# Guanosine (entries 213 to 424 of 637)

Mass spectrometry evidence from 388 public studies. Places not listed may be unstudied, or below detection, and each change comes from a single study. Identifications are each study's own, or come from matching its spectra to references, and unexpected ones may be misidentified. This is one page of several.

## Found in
multiple myeloma cells (Homo sapiens) | 1 study
esophagus (Homo sapiens) | 1 study
KURAMOCHI cells (Homo sapiens) | 1 study
xenograft tumor (Homo sapiens with Mus musculus) | 1 study
feces (Homo sapiens with Campylobacter) | 1 study
primary tumor (Homo sapiens) | 1 study
metastatic tumor (Homo sapiens) | 1 study
glioblastoma cells (Homo sapiens) | 1 study
skin-derived cells (Homo sapiens) | 1 study
CAL-120 cells (Homo sapiens) | 1 study
MDA-MB-453 cells (Homo sapiens) | 1 study
lymphoblastoid cells (Homo sapiens) | 1 study
iPSC-derived cardiomyocytes (Homo sapiens) | 1 study
lung tumor (Homo sapiens) | 1 study
MIA PaCa-2 cells (Homo sapiens) | 1 study
CAR-T cells (Homo sapiens) | 1 study
MCF10A cells (Homo sapiens) | 1 study
natural killer cells (Homo sapiens) | 1 study
IMR-90 cells (Homo sapiens) | 1 study
H1299 cells (Homo sapiens) | 1 study
clear cell renal cell carcinoma (Homo sapiens) | 1 study
kidney (Homo sapiens) | 1 study
right atrium (Homo sapiens) | 1 study
right ventricle (Homo sapiens) | 1 study
cerebral cortex (Homo sapiens) | 1 study
lymphoblastoid cell lines (Homo sapiens) | 1 study
neural progenitor cells (Homo sapiens) | 1 study
iPSC-derived forebrain neurons (Homo sapiens) | 1 study
iPSC-derived forebrain excitatory neurons (Homo sapiens) | 1 study
143B cells (Homo sapiens) | 1 study
143B cells (Homo sapiens with Saccharomyces cerevisiae) | 1 study
PC-3 cells (Homo sapiens) | 1 study
SEM cells from CNS (Homo sapiens) | 1 study
SEM cells (Homo sapiens) | 1 study
glioma stem cells (Homo sapiens) | 1 study
plant tissue (Juncus setchuensis) | 1 study
leaf (Lactuca sativa) | 1 study
whole plant (Leonurus japonicus) | 1 study
multiple tissues (Liriodendron chinense) | 1 study
plant tissue (Lycium chinense) | 1 study
liver (Macaca fascicularis) | 1 study
blood serum (Macaca fascicularis) | 1 study
hepatic portal vein serum (Macaca fascicularis) | 1 study
plant tissue (Manihot esculenta) | 1 study
several tissues (Marchantia polymorpha) | 1 study
pupa (Megachile rotundata) | 1 study
juvenile (Metacarcinus magister) | 1 study
cultured cells (Methanococcus maripaludis) | 1 study
gut (Mus musculus) | 1 study
duodenum content (Mus musculus) | 1 study
bone marrow (Mus musculus) | 1 study
hindbrain (Mus musculus) | 1 study
induced pluripotent stem cells (Mus musculus) | 1 study
embryonic stem cells (Mus musculus) | 1 study
feces (Mus musculus with Bacteroides acidifaciens) | 1 study
feces (Mus musculus with Clostridia) | 1 study
NIH-3T3 cells (Mus musculus) | 1 study
glioblastoma neurospheres (Mus musculus) | 1 study
cecal contents (Mus musculus with Clostridioides difficile) | 1 study
soft tissue sarcoma (Mus musculus) | 1 study
cecal contents (Mus musculus with Bacteroides thetaiotaomicron with Clostridium sporogenes with Escherichia coli) | 1 study
cecal contents (Mus musculus with Bacteroides thetaiotaomicron with Clostridium sporogenes with Escherichia coli with Clostridioides difficile) | 1 study
cecal contents (Mus musculus with Bacteroides thetaiotaomicron with Collinsella aerofaciens with Eubacterium rectale with Parabacteroides distasonis with Edwardsiella tarda) | 1 study
cecal contents (Mus musculus with Bacteroides thetaiotaomicron with Collinsella aerofaciens with Eubacterium rectale with Parabacteroides distasonis with Edwardsiella tarda with Clostridium sporogenes) | 1 study
cecal contents (Mus musculus with Bacteroides thetaiotaomicron) | 1 study
cecal contents (Mus musculus with Clostridium sporogenes) | 1 study
feces (Mus musculus with Bacteroides thetaiotaomicron with Collinsella aerofaciens with Eubacterium rectale with Parabacteroides distasonis with Edwardsiella tarda with Clostridium sporogenes) | 1 study
feces (Mus musculus with Bacteroides thetaiotaomicron) | 1 study
blood serum (Mus musculus with Bacteroides thetaiotaomicron) | 1 study
blood serum (Mus musculus with Clostridium sporogenes) | 1 study
urine (Mus musculus with Bacteroides thetaiotaomicron with Collinsella aerofaciens with Eubacterium rectale with Parabacteroides distasonis with Edwardsiella tarda) | 1 study
urine (Mus musculus with Bacteroides thetaiotaomicron with Collinsella aerofaciens with Eubacterium rectale with Parabacteroides distasonis with Edwardsiella tarda with Clostridium sporogenes) | 1 study
urine (Mus musculus with Bacteroides thetaiotaomicron) | 1 study
urine (Mus musculus with Clostridium sporogenes) | 1 study
urine (Mus musculus with Anaerostipes sp.) | 1 study
urine (Mus musculus with Citrobacter portucalensis) | 1 study
cecal contents (Mus musculus with Anaerostipes sp.) | 1 study
cecal contents (Mus musculus with Citrobacter portucalensis) | 1 study
feces (Mus musculus with Anaerostipes sp.) | 1 study
blood serum (Mus musculus with Citrobacter portucalensis) | 1 study
feces (Mus musculus with Citrobacter portucalensis) | 1 study
blood plasma (Mus musculus with Plasmodium chabaudi) | 1 study
hypothalamus (Mus musculus) | 1 study
medulla (Mus musculus) | 1 study
midbrain (Mus musculus) | 1 study
olfactory bulb (Mus musculus) | 1 study
pons (Mus musculus) | 1 study
thalamus (Mus musculus) | 1 study
basal ganglia (Mus musculus) | 1 study
peritoneal macrophages (Mus musculus) | 1 study
peritoneal macrophages (Mus musculus with Homo sapiens) | 1 study
duodenum (Mus musculus) | 1 study
skeletal muscle (tibialis anterior) (Mus musculus) | 1 study
skeletal muscle (upper arm) (Mus musculus) | 1 study
4T1 cells (Mus musculus) | 1 study
cecum (Mus musculus with Escherichia coli) | 1 study
hematopoietic stem and progenitor cells (Mus musculus) | 1 study
cecum (Mus musculus with microbial community) | 1 study
intestinal epithelial cells (Mus musculus) | 1 study
Fh1fl/fl cells (Mus musculus) | 1 study
Fh1-/- cells (Mus musculus) | 1 study
kidney epithelial cells (Mus musculus) | 1 study
subcutaneous adipose tissue (Mus musculus) | 1 study
mesenchymal stem cells (Mus musculus) | 1 study
spleen B cells (Mus musculus) | 1 study
hypothalamus neurons (Mus musculus) | 1 study
lung airways (Mus musculus) | 1 study
tumor-associated myeloid cells (Mus musculus) | 1 study
eye organoids (Mus musculus) | 1 study
cecal contents (Mus musculus with Eggerthella lenta) | 1 study
large intestine contents (Mus musculus) | 1 study
large intestine contents (Mus musculus with Eggerthella lenta) | 1 study
small intestine contents (Mus musculus with Eggerthella lenta) | 1 study
choroid plexus (Mus musculus) | 1 study
dorsal root ganglion (Mus musculus) | 1 study
cultured kidney cells (Mus musculus) | 1 study
fetal brain (Mus musculus) | 1 study
fetal heart (Mus musculus) | 1 study
fetal liver (Mus musculus) | 1 study
HY19636 cells (Mus musculus) | 1 study
MEL cells (Mus musculus) | 1 study
small intestine (Mus musculus) | 1 study
embryonic liver (Mus musculus) | 1 study
embryonic cerebrospinal fluid (Mus musculus) | 1 study
colon mucosa (Mus musculus) | 1 study
extraocular muscle (Mus musculus) | 1 study
CAR-T cells (Mus musculus) | 1 study
CD8 CAR-T cells (Mus musculus) | 1 study
bladder (Mus musculus) | 1 study
proximal small intestine contents (Mus musculus) | 1 study
mid small intestine contents (Mus musculus) | 1 study
distal small intestine contents (Mus musculus) | 1 study
white adipose tissue (Mus musculus) | 1 study
amygdala (Mus musculus) | 1 study
bronchoalveolar lavage fluid (Mus musculus) | 1 study
bone marrow-derived macrophages (Mus musculus with Escherichia coli) | 1 study
extensor digitorum longus muscle (Mus musculus) | 1 study
soleus muscle (Mus musculus) | 1 study
lung tumor-derived cell lines (Mus musculus) | 1 study
MPNST cell lines (Mus musculus) | 1 study
3T3-L1 cells (Mus musculus) | 1 study
HY15549 cells (Mus musculus) | 1 study
natural killer cells (Mus musculus) | 1 study
CD4+ T cells (Mus musculus) | 1 study
edible part (Musa acuminata) | 1 study
cultured cells (Mycobacterium tuberculosis) | 1 study
edible part (Ocimum basilicum) | 1 study
skeletal muscle (Oryctolagus cuniculus) | 1 study
mixed tissues (Oryza sativa) | 1 study
whole plant (Oryza sativa) | 1 study
flag leaf (Oryza sativa) | 1 study
leaf (Oryza sativa) | 1 study
several tissues (Osmanthus fragrans) | 1 study
rumen fluid (Ovis aries) | 1 study
gill (Palaemon serratus) | 1 study
gonad (Palaemon serratus) | 1 study
hepatopancreas (Palaemon serratus) | 1 study
nervous gland (Palaemon serratus) | 1 study
leaf (Panicum maximum) | 1 study
plant tissue (Passiflora edulis) | 1 study
plant tissue (Perilla frutescens) | 1 study
plant tissue (Persicaria chinensis) | 1 study
fruit (Phoenix dactylifera) | 1 study
plant tissue (Phyllostachys edulis) | 1 study
plant tissue (Pinellia ternata) | 1 study
plant tissue (Pithecellobium dulce) | 1 study
plant tissue (Platycodon grandiflorus) | 1 study
plant tissue (Pleuropterus multiflorus) | 1 study
plant tissue (Polygonatum cyrtonema) | 1 study
cultured cells (Porphyromonas gingivalis) | 1 study
cultured cells (Prochlorococcus marinus) | 1 study
cultured cells (Prochlorococcus marinus with Prochlorococcus phage P-SSP7) | 1 study
plant tissue (Prunus persica) | 1 study
edible part (Prunus persica) | 1 study
several tissues (Pterocarpus macrocarpus) | 1 study
several tissues (Raphanus sativus) | 1 study
duodenum (Rattus norvegicus) | 1 study
ileum (Rattus norvegicus) | 1 study
placenta (Rattus norvegicus) | 1 study
blood serum (Rattus norvegicus) | 1 study
esophageal epithelium (Rattus norvegicus) | 1 study
gastrocnemius muscle (Rattus norvegicus) | 1 study
white adipose tissue (Rattus norvegicus) | 1 study
cortex (Rattus norvegicus) | 1 study
skeletal muscle (vastus lateralis) (Rattus norvegicus) | 1 study
kidney (Rattus norvegicus) | 1 study
adrenal gland (Rattus norvegicus) | 1 study
colon (Rattus norvegicus) | 1 study
spleen (Rattus norvegicus) | 1 study
ovary (Rattus norvegicus) | 1 study
lung (Rattus norvegicus) | 1 study
small intestine (Rattus norvegicus) | 1 study
brown adipose tissue (Rattus norvegicus) | 1 study
vena cava (Rattus norvegicus) | 1 study
cerebrospinal fluid (Rattus norvegicus) | 1 study
plant tissue (Rhynchosia volubilis) | 1 study
plant tissue (Rosa multiflora) | 1 study
plant tissue (Rostellularia procumbens) | 1 study
cultured cells (Ruegeria pomeroyi) | 1 study
mixed tissues (Sagittaria trifolia) | 1 study
plant tissue (Schisandra chinensis) | 1 study
adult female worms (Schistosoma mansoni) | 1 study
plant tissue (Scutellaria barbata) | 1 study
plant tissue (Sedum alfredii) | 1 study
plant tissue (Selaginella moellendorffii) | 1 study
plant tissue (Sesbania cannabina) | 1 study
seed (Solanum lycopersicum with Solanum pimpinellifolium) | 1 study
edible part (Solanum lycopersicum) | 1 study
fruit (Solanum lycopersicum) | 1 study
plant tissue (Solanum nigrum) | 1 study
several tissues (Solidago canadensis) | 1 study
blood plasma (Sorex araneus) | 1 study